Title: PA4753 (Probable RNA-binding protein PA4753), Pseudomonas aeruginosa [P95453]

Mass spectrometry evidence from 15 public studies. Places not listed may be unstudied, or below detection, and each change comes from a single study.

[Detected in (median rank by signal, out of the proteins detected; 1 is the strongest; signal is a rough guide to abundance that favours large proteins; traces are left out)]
- cultured cells (Pseudomonas aeruginosa with Pseudomonas phage WCHPA-P1): no. 410 of 3400 (1 study)
- cultured cells (Pseudomonas aeruginosa with Pseudomonas phage phiKZ): no. 560 of 3300 (1 study)
- intracellular in epithelial cells (Pseudomonas aeruginosa with Homo sapiens): no. 760 of 4200 (1 study)
- cultured cells: no. 830 of 2800 (8 studies, middle half 670 to 1200)

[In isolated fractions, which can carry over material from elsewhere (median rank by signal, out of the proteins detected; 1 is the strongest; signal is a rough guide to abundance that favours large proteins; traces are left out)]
- cultured cells, extracellular vesicles: no. 160 of 1500 (2 studies, 57 to 260)
- cultured cells, membranes: no. 660 of 3600 (1 study)
- cultured cells, soluble fraction: no. 540 of 2200 (1 study)

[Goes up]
- 10 µM D3 vs DMSO [Pseudomonas aeruginosa PAO1 cells]: 2.9× (n=4)

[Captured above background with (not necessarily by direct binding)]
- heme probe IW02 vs DMSO [probe-labelled, biotin-enriched proteins from Pseudomonas aeruginosa PAO1 cells]: 2.4× (n=4)
- heme probe IW28 vs DMSO [probe-labelled, biotin-enriched proteins from Pseudomonas aeruginosa PAO1 cells]: 2.2× (n=4)